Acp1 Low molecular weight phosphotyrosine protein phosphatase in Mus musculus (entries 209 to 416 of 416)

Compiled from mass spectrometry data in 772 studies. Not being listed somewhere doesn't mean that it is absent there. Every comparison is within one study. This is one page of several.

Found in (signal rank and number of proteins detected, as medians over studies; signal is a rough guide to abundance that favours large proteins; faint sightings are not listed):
  Th2 cells | #1800 of 7200 (2 studies, 950 to 2600)
  N9 microglia | #1700 of 6300 (1 study)
  T cells | #1500 of 5100 (4 studies, 790 to 2400)
  bone marrow pro/pre-B cells | #1400 of 4200 (1 study)
  activated splenocytes | #1500 of 5000 (1 study)
  colon | #1200 of 3200 (11 studies, middle half 990 to 1400)
  right atrium | #1600 of 5500 (2 studies, 1500 to 1700)
  lung neutrophils | #1400 of 4000 (2 studies, 1100 to 1600)
  nucleus pulposus | #1400 of 4300 (1 study)
  T-cell blasts | #1400 of 4100 (1 study)
  skin fibroblasts | #1600 of 5400 (1 study)
  MPC3 cells | #1100 of 2500 (1 study)
  cancer-associated fibroblasts | #1600 of 5500 (1 study)
  kidney tubules | #1700 of 6100 (2 studies, 1600 to 1900)
  small mesenteric artery | #730 of 1100 (1 study)
  ventral mesencephalon | #860 of 1500 (1 study)
  saliva | #1200 of 2700 (1 study)
  medial forebrain bundle | #870 of 1500 (1 study)
  muscle satellite cells | #1200 of 2700 (1 study)
  glomeruli | #2300 of 9700 (1 study)
  forebrain excitatory neurons | #1600 of 4700 (1 study)
  colon (Mus musculus with Citrobacter rodentium) | #1600 of 4700 (1 study)
  Hoxb8-FL cells | #1200 of 2600 (1 study)
  bone marrow-derived dendritic cells | #1300 of 3200 (1 study)
  caudate putamen | #900 of 1500 (1 study)
  lung tumor-derived cells | #1000 of 1800 (1 study)
  colonic mucus | #930 of 1500 (1 study)
  heart left ventricle | #1100 of 2200 (7 studies, 320 to 3400)
  cardiomyocytes | #1500 of 3900 (2 studies, 1000 to 2000)
  kidney glomerulus | #2200 of 8800 (1 study)
  bone marrow inflammatory monocytes | #2000 of 6700 (1 study)
  peritoneal exudate cells | #1700 of 4700 (1 study)
  C2C12 myoblasts | #1000 of 1700 (1 study)
  LSK hematopoietic stem and progenitor cells | #960 of 1500 (1 study)
  proximal colon | #1900 of 5900 (1 study)
  AML cells | #1900 of 5600 (1 study)
  synovial fluid cells | #1400 of 3100 (1 study)
  diaphragm | #2000 of 6100 (1 study)
  cecum | #1700 of 4200 (1 study)
  Y1 cells | #1500 of 3400 (1 study)
  forepaw | #1500 of 3500 (1 study)
  cortical GFP-negative cells | #1600 of 3900 (2 studies, 1600 to 1700)
  embryo head | #2200 of 7400 (1 study)
  pancreatic cancer organoids | #1900 of 5100 (1 study)
  cortico-hippocampal neurons | #1600 of 3800 (1 study)
  tendon | #1300 of 2300 (1 study)
  posterior presomitic mesoderm | #2300 of 7400 (1 study)
  podocytes | #2000 of 5500 (2 studies, 1700 to 2200)
  ileum | #2100 of 6100 (1 study)
  cortical cultures (Mus musculus with Human alphaherpesvirus 1) | #1700 of 4100 (1 study)
  spleen T cells | #1600 of 3300 (1 study)
  monocytic MDSCs | #1200 of 1900 (1 study)
  liver sinusoidal endothelial cells | #2200 of 6500 (1 study)
  medial prefrontal cortex | #1300 of 2400 (1 study)
  motor cortex | #1200 of 2100 (1 study)
  Purkinje cells | #1400 of 2600 (1 study)
  splenic CD4+ T cells | #1100 of 1700 (1 study)
  forebrain | #1900 of 4700 (2 studies, 1100 to 2700)
  distal colon | #2200 of 6000 (1 study)
  KPK cells | #1700 of 3700 (1 study)
  RIL-175 cells | #1200 of 1900 (1 study)
  colon epithelial cells | #2000 of 4700 (3 studies, 910 to 4200)
  thalamus | #2100 of 5200 (2 studies, 960 to 3200)
  blood basophils | #1800 of 3700 (1 study)
  cortical cultures | #1900 of 4200 (1 study)
  LLC cells | #2200 of 5500 (1 study)
  naive CD8+ T cells | #2000 of 4700 (2 studies, 1900 to 2200)
  hippocampal slice culture | #1200 of 1800 (1 study)
  superior mesenteric artery | #1500 of 2400 (1 study)
  cultured hippocampal neurons | #2000 of 4400 (1 study)
  anterior presomitic mesoderm | #2600 of 7500 (1 study)
  bone marrow monocytes | #1900 of 4100 (1 study)
  induced regulatory T cells | #1800 of 3800 (1 study)
  spleen B cells | #2300 of 5900 (2 studies, 2200 to 2400)
  circle of Willis | #1900 of 4000 (1 study)
  mesangial cells | #1800 of 3500 (1 study)
  somites | #2600 of 7500 (1 study)
  osteoclasts | #1800 of 3400 (1 study)
  kidney (Mus musculus with Mouse kidney parvovirus) | #1400 of 2100 (1 study)
  cortical neurons (Mus musculus with West Nile virus) | #2200 of 4800 (1 study)
  cardiac endothelial cells | #1400 of 2100 (1 study)
  naive CD4+ T cells | #1900 of 3800 (2 studies, 1700 to 2100)
  B16 cells | #2400 of 5600 (1 study)
  sperm | #2200 of 4600 (2 studies, 1600 to 2800)
  kidney medullary cells | #2100 of 4200 (1 study)
  lung fibroblasts | #2800 of 7100 (1 study)
  B16-F10 cells | #2900 of 7400 (1 study)
  prefrontal cortex | #2400 of 5100 (3 studies, 1200 to 2900)
  CLU177 cells | #2200 of 4100 (1 study)
  fetal liver HSPCs | #2200 of 3800 (1 study)
  fibroblasts | #2800 of 6400 (2 studies, 2800 to 2900)
  alveolar type 2 cells | #2200 of 3700 (1 study)
  lymph node T cells | #3100 of 7000 (1 study)
  spinal cord neural stem cells | #2800 of 5400 (1 study)
  lineage-negative bone marrow cells | #2400 of 4000 (1 study)
  KP-1 cells | #2400 of 3600 (1 study)
  preMegE bone marrow progenitors | #2700 of 4200 (1 study)
  gastric epithelial cells | #2700 of 4400 (1 study)
  preCFU-E bone marrow progenitors | #2800 of 4400 (1 study)
  glomerular endothelial cells | #2700 of 4000 (1 study)
  liver endothelial cells | #2900 of 4100 (1 study)
  B cells | #3700 of 6800 (2 studies, 2400 to 5000)
  activated CD4+ T cells | #3200 of 4800 (1 study)
  colon epithelium (Mus musculus with Citrobacter rodentium) | #3700 of 6300 (1 study)
  E0771 cells | #3900 of 6000 (1 study)
  ML-1 cells | #4300 of 7000 (1 study)

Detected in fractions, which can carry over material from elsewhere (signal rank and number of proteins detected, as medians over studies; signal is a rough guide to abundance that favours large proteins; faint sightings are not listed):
  retina, membranes | #210 of 4200 (1 study)
  hepatic stellate cells, cytosol | #260 of 3100 (1 study)
  bone marrow, cytoplasm | #440 of 7300 (1 study)
  cerebral cortex, cytosol | #480 of 8200 (1 study)
  hippocampus, cytosol | #480 of 7800 (1 study)
  blood serum, VLDL | #170 of 960 (1 study)
  small intestinal epithelial cells, cytosol | #450 of 4900 (1 study)
  mesothelial cells, cytosol | #440 of 4200 (1 study)
  C2C12 cells, cytoplasm | #620 of 6900 (1 study)
  bone marrow neutrophils, neutrophil extracellular traps (Mus musculus with SFTS virus) | #540 of 4200 (1 study)
  liver, nuclear extract | #680 of 6500 (1 study)
  hippocampus, soluble fraction | #340 of 1500 (1 study)
  dental epithelium, nucleus | #410 of 2000 (1 study)
  bone marrow neutrophils, neutrophil extracellular traps | #670 of 4600 (1 study)
  hippocampus, synaptosomes | #710 of 5000 (3 studies, 630 to 1200)
  brain microvessels, microvascular fragments | #970 of 9100 (1 study)
  stem cells, chromatin | #680 of 4300 (1 study)
  skeletal muscle, soluble fraction | #580 of 3100 (1 study)
  Engelbreth-Holm-Swarm sarcoma, extracellular matrix | #430 of 1600 (1 study)
  cortical neuron neurites, neurites | #730 of 4500 (1 study)
  cerebral cortex, synaptosomes | #1000 of 8100 (1 study)
  kidney, nuclear extract | #980 of 7200 (1 study)
  hippocampus, P2 membrane fraction | #660 of 2900 (1 study)
  liver, cytoplasm | #1000 of 6600 (1 study)
  cancer-associated fibroblasts, culture medium | #730 of 3400 (1 study)
  embryonic fibroblasts, cytoplasm | #570 of 2000 (1 study)
  embryonic stem cells, nucleus | #850 of 4200 (1 study)
  RAW264.7 cells, phagosomes | #720 of 2800 (1 study)
  lung, nuclear extract | #1200 of 7400 (1 study)
  MH-S cells, extracellular vesicles | #990 of 4300 (1 study)
  pancreatic cancer cells, culture medium | #820 of 2800 (1 study)
  iKras PDAC cells, OOPS organic phase | #840 of 2800 (1 study)
  cortical neuron soma, soma | #1300 of 5800 (1 study)
  striatum, synaptosomes | #1600 of 7800 (1 study)
  brain endothelial cells, extracellular vesicles | #1300 of 4900 (1 study)
  gonadal white adipocytes, culture medium | #1600 of 6900 (1 study)
  bone marrow, membranes | #1800 of 8500 (1 study)

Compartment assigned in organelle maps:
  cytosol | E14TG2a cells

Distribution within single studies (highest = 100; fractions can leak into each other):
  thymus 100, spleen 64, kidney 37, lung 36
  4-cell embryo 100, late 2-cell embryo 94, morula 87, late 1-cell embryo 84, down to blastocyst 50
  BV-2 cells 100, cultured microglia 47, microglia 39
  skeletal muscle 100, heart 58, liver 39, spleen 35, down to kidney 19
  dorsal spinal cord 100, sciatic nerve 83, paw skin 73, dorsal root ganglion 42
  fractions of neural stem cells: cytosol 100, whole 47, nucleus 6
  fractions of 4T1 cells: small extracellular vesicles 100, large extracellular vesicles 74, 2800 g pellet 62, blebbisomes 48, down to motile vesicles 39

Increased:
  low-quality vs standard-quality feeder layer, medium at 6 h [conditioned medium of lethally irradiated mouse 3T3-J2 fibroblast feeder cells]: 2.5× (n=3)
  trametinib plus nintedanib (3 days) vs untreated [secreted proteins in concentrated culture supernatant of mouse 9091 pancreatic cancer cells]: 1.6× (n=3)
  trametinib plus nintedanib (7 days) vs untreated [secreted proteins in concentrated culture supernatant of mouse 9091 pancreatic cancer cells]: 1.6× (n=3)
  anti-IgM (40 h) vs naive [B cells purified from lymph nodes of adult C57BL/6 mice]: 1.7× (n=3)
  anti-IgM + anti-CD40 (40 h) vs naive [B cells purified from lymph nodes of adult C57BL/6 mice]: 1.7× (n=3)
  anti-IgM + anti-CD40 + IL-4 (40 h) vs naive [B cells purified from lymph nodes of adult C57BL/6 mice]: 1.5× (n=3)
  4 weeks vs 1 week of age [brain of C57BL/6J mice]: 1.5× (n=9)
  Dmxl1 and Dmxl2 double knockout vs control sgRNA [conditioned Opti-MEM medium (secretome) of doxycycline-induced Cas9 mouse embryonic fibroblasts]: 2.1× (n=5)
  LPS (24 h) vs untreated [immortalized mouse macrophages (wild type)]: 1.5× (n=3)
  LPS (6 h) vs untreated, in MARCKS knockout cells [immortalized mouse macrophages with CRISPR MARCKS knockout]: 1.6× (n=3)
  IL-4 and IL-33 vs untreated [cultured primary mouse mast cells]: 1.5× (n=4)
  postnatal day 15 vs day 10 [oocytes isolated from mouse ovaries]: 1.7× (n=6)
  14-week-old vs 4-week-old females [sciatic nerve of C57BL/6J mice]: 1.6× (n=3)

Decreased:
  Myc knockout vs control [splenic follicular B cells from mice, sorted and activated in culture with anti-IgM and IL-4 for 24 h]: 1.7× (n=3)
  blastocyst vs full-grown oocyte [blastocysts from C57BL/6J female x PWK/PhJ male mice, cultured in vitro from 8-cell embryos vs full-grown oocytes of C57BL/6J female mice]: 2.3× (n=2)
  wild-type C. rodentium-attached cells (6 dpi) vs uninfected [EpCAM+ colonic epithelial cells sorted from distal colon of C57BL/6 mice]: 2.6× (n=3)
  CRM12 C. rodentium-attached cells (6 dpi) vs uninfected [EpCAM+ colonic epithelial cells sorted from distal colon of C57BL/6 mice]: 2.3× (n=3)
  C. rodentium-attached vs non-attached cells, CRM12 infection at 6 dpi [EpCAM+ colonic epithelial cells sorted from distal colon of C57BL/6 mice]: 1.6× (n=3)
  CYLD-deficient vs wild-type, day 3 of reprogramming [mouse embryonic fibroblasts and early iPSC colonies during reprogramming with Yamanaka factors]: 1.6× (n=3)
  CYLD-deficient vs wild-type, day 4 of reprogramming [mouse embryonic fibroblasts and early iPSC colonies during reprogramming with Yamanaka factors]: 1.6× (n=3)
  8 weeks high-fat diet vs 8 weeks regular chow [epididymal visceral white adipose tissue of mice]: 3.1× (n=5)
  4 weeks high-fat diet then 4 weeks chow vs 8 weeks regular chow [epididymal visceral white adipose tissue of mice]: 1.6× (n=5)
  COX10 knockout vs wild type [gastrocnemius muscle of adult male mice]: 1.6× (n=3)
  medium from Atg7 knockout adipocytes vs medium from wild type adipocytes, both on high-fat diet [medium conditioned for 24 h by gonadal white adipose tissue adipocytes from high-fat-diet-fed mice]: 1.7× (n=4)
  6-AN/Cys@ZIF-8 (24 h) vs untreated [mouse Hepa1-6 hepatoma cells]: 1.6× (n=4)
  day 4 neutrophils vs day 0 progenitors, control cells [neutrophils differentiated from mouse Hoxb8 cells for 4 days vs mouse Hoxb8 cell-derived progenitors, before differentiation]: 1.5× (n=3)
  MYC-driven hepatocellular carcinoma (MYC on) vs normal liver (MYC off) [liver of LAP-tTA/tetO-MYC mice]: 5.1× (n=9)
  osmotic stress (sucrose 450 mosm/L, 24 h) vs control medium, both mock transfected [mouse embryonic fibroblast (MEF) cells]: 2.5× (n=5)
  IFN-γ activation vs resting [phagosomes isolated from RAW264.7 mouse macrophages]: 1.8× (n=3)
  Pkp2 conditional knockout vs control [right ventricle of mice]: 1.4× (n=5)
  4 weeks vs 1 week of age [spleen of C57BL/6J mice]: 1.7× (n=10)
  human aromatase overexpression (AROM+) vs wild type [testis of 11-month-old male mice]: 1.7× (n=3)

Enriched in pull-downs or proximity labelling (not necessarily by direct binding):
  10 µM sterculic acid vs vehicle, both after 100 ng/mL LPS for 24 h [streptavidin pull-downs of biotin-tetrazine clicked proteins from mouse DC2.4 dendritic cells]: 2.5× (n=3)
  wild-type Morc3-3xFLAG rescue pull-down vs untagged control pull-down [anti-FLAG pull-downs from crosslinked chromatin of mouse embryonic stem cells]: quantified only in Morc3 wt rescue (n=3)
  APEX2 labeling vs APEX2-negative control [streptavidin pull-downs from medial forebrain bundle of adult mice with APEX2 expressed in dopaminergic neurons]: 3.5× (n=4)
  APEX2 labeling vs APEX2-negative control [streptavidin pull-downs from striatum of adult mice with APEX2 expressed in dopaminergic neurons]: 7.2× (n=4)

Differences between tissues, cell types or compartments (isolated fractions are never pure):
  MoVes vs small EVs [extracellular vesicles from mouse 4T1 breast cancer cells]: 2.2× lower (n=3)
  MoVes vs large EVs [extracellular vesicles from mouse 4T1 breast cancer cells]: 2.2× lower (n=3)
  brain capillary fraction vs whole brain lysate [Mus musculus]: 5.2× lower (n=4)
  isolated brain endothelial cells vs full brain tissue [Mus musculus]: 1.6× lower (n=4)
  GFP-positive interneurons vs GFP-negative cells, both from sham mice [Mus musculus]: 1.5× higher (n=6)
  dorsal spinal cord vs dorsal root ganglia [Mus musculus]: 2.4× higher (n=6)
  kidney vs brain [Mus musculus]: 1.5× lower (n=2)
  kidney vs liver, ZT4 [Mus musculus nuclear extract]: 1.5× lower (n=3)
  kidney vs liver, ZT7 [Mus musculus nuclear extract]: 1.6× lower (n=3)
  kidney vs liver, ZT10 [Mus musculus nuclear extract]: 2.5× lower (n=3)
  lung vs liver, ZT10 [Mus musculus nuclear extract]: 2.6× lower (n=3)
  mesangial cells vs endothelial cells [Mus musculus]: 1.5× higher (n=5)
  nucleus vs whole cell input [mouse neural stem cells]: 6.9× lower (n=4)
  nucleus vs cytosol [mouse neural stem cells]: 16× lower (n=4)
  sorted mast cells vs total peritoneal exudate cells [Mus musculus]: 1.8× higher (n=6)
  podocytes vs endothelial cells [Mus musculus]: 1.6× higher (n=5)
  epithelial cell-enriched fraction vs whole jejunum tissue [Mus musculus]: 1.8× lower (n=9)
  exosomes vs parental cell lysate [Mus musculus T-cell blasts]: 2.5× lower (n=3)
  tendon vs central muscle [soleus muscle of mice, dissected into parts]: 10× lower (n=4)
  tendon vs muscle-tendon junction [soleus muscle of mice, dissected into parts]: 10× lower (n=4)

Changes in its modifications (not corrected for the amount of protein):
  Y158 phosphotyrosine (Q9D358): Fgfr2 lacking exon 18 vs full-length Fgfr2 [mouse NMuMG mammary epithelial cells stably expressing the indicated construct]: 2.6× higher (n=3)